== Cationic metabolites detected in ammonia-preserved Hevea brasiliensis latex collected in May ==

Latex tapped from rubber trees (Hevea brasiliensis) on a single day in May 2022 was pooled and preserved with ammonia to keep it from coagulating. Polar metabolites were extracted in methanol, freed of protein and analysed by capillary electrophoresis–time-of-flight mass spectrometry in positive mode, which favours amines, amino acids and other cations. Besides the rubber polymer, latex carries non-rubber components such as proteins, lipids, metal ions and small metabolites, which are thought to influence the properties of the finished natural rubber.

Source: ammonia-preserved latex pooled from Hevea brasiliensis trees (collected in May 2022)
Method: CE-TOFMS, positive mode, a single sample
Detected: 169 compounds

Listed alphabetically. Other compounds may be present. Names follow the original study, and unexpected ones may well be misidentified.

1,3-Diaminopropane
1-Amino-2-propanol
1-Methyl-4-imidazoleacetic acid
1-Methyladenosine
2,4-Diaminobutyric acid
2-Aminoisobutyric acid or 2-Aminobutyric acid
2-Methylserine
3-(3,4-Dihydroxyphenyl)-2-methylalanine or 3-Methoxytyrosine
3-Amino-1,2-propanediol
3-Amino-2-piperidone
3-Aminopropionitrile
3-Hydroxyanthranilic acid
3-Methylguanine
3-Methylhistidine or 1-Methylhistidine
3-Nitrotyrosine
4-(beta-Acetylaminoethyl)imidazole
4-Amino-3-hydroxybutyric acid
4-Guanidinobutyric acid
4-Methylaminobutyric acid or 5-Aminovaleric acid
4-Oxoproline
5-Hydroxylysine
5-Methylcytosine
Adenine
ADMA
Alanine
allo-Threonine
Aminoacetone
Arginine
Argininosuccinic acid
Asparagine
Aspartic acid
beta-Alanine
beta-Cyanoalanine
Betaine
Betaine aldehyde
Betonicine
Cadaverine
Carboxymethyllysine
Carnitine
Choline
cis-4-Hydroxyproline
Citrulline
Creatinine
Cysteine-glutathione disulfide
Cystine
Cytidine
Cytosine
Dimethylaminoethanol
Ectoine
Ergothioneine
Ethanolamine
Fructosyl-valine
GABA
gamma-Butyrobetaine
gamma-Glu-Val-Gly
gamma-Glutamylalanine
gamma-Glutamylarginine
gamma-Glutamylasparagine
gamma-Glutamylaspartic acid
gamma-Glutamylcitrulline
gamma-Glutamylglutamic acid
gamma-Glutamylglutamine
gamma-Glutamylglycine
gamma-Glutamylhistidine
gamma-Glutamylleucine or gamma-Glutamylisoleucine
gamma-Glutamyllysine
gamma-Glutamylmethionine
gamma-Glutamylphenylalanine
gamma-Glutamylserine
gamma-Glutamylthreonine
gamma-Glutamyltryptophan
gamma-Glutamyltyrosine
gamma-Glutamylvaline
Gibberellic acid
Glu-Glu
Gluconolactone
Glucosamine
Glucosaminic acid
Glutamic acid
Glutamine
Glutathione disulfide
Gly-Asp
Gly-Leu
Glycerol
Glycerophosphocholine
Glycine
Guanidinosuccinic acid
Guanidoacetic acid
Guanine
Guanosine
Gulonolactone
Hercynine
Hexylamine
Histamine
Histidine
Homoarginine
Homocitrulline
Homoserine
Hydroxyproline
Hypotaurine
Hypoxanthine
Imidazole-4-methanol
Imidazolelactic acid
Inosine
Isoglutamic acid
Isoleucine
Leucine
Lipoamide
Lysine
Mannosamine
Methionine
Methionine sulfoxide
N-Acetylglucosylamine
N-Acetylhexosamine
N-Acetylhistidine
N-Acetylornithine
N-Acetylserine
N-Amidinoglutamic acid
N-Methylanthranilic acid
N-Methylarginine
N-Methylaspartic acid
N-Methylglutamic acid
N-Methylproline
N1-Methylguanosine
N5-Ethylglutamine
N6,N6,N6-Trimethyllysine
N6-Acetyllysine
N6-Methyladenine
N6-Methyllysine
Nicotinamide
Nicotinic acid
Ophthalmic acid
Ornithine
Oxalic acid
Phenylalanine
Phosphorylcholine
Pipecolic acid
Piperidine
Proline
Putrescine
Pyridoxine
S-Carboxymethylcysteine
S-Methylglutathione
S-Methylmethionine
Saccharopine
Sarcosine
SDMA
Serine
Spermidine
Spermine
Stachydrine
Thiazolidine-4-carboxylic acid
Thr-Asp
threo-3-Hydroxyaspartic acid
threo-beta-Methylaspartic acid
Threonine
Thymidine
trans-Glutaconic acid
Trigonelline
Trimethylamine
Tryptamine
Tryptophan
Tyramine
Tyrosine
Uracil
Uridine
Urocanic acid
Valine
Xanthine

The detected set is dominated by proteinogenic amino acids and their methylated or acetylated derivatives, polyamines (putrescine, cadaverine, spermidine, spermine) and a large family of gamma-glutamyl dipeptides, consistent with active glutathione turnover in the latex cytoplasm. Plant osmoprotectants such as betaine, stachydrine, trigonelline and pipecolic acid are also present. Several names, including ectoine and ergothioneine, are more typical of microbes and may reflect bacteria in stored latex or uncertain library matches.